== Gallus gallus U4/U6.U5 small nuclear ribonucleoprotein 27 kDa protein (SNRNP27) ==

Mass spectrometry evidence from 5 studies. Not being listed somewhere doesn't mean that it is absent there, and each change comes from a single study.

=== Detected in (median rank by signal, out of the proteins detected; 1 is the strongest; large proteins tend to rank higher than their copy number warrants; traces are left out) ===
- DT40 cells  rank 2300 of 6100 (1 study)
- bursa of Fabricius (Gallus gallus with Reticuloendotheliosis virus)  rank 2400 of 5600 (1 study)
- chondrogenic micromass culture  rank 3500 of 5900 (1 study)
- midbrain  rank 3500 of 5800 (1 study)

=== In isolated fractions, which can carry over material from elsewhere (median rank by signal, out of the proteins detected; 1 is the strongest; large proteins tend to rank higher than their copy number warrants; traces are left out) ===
- DT40 cells, chromatin  rank 950 of 4200 (1 study)

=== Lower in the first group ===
- day 6 vs day 1 of chondrogenic culture — chondrogenic micromass cultures from chicken embryonic limb bud chondroprogenitor cells — quantified only in Day 1 (n=3)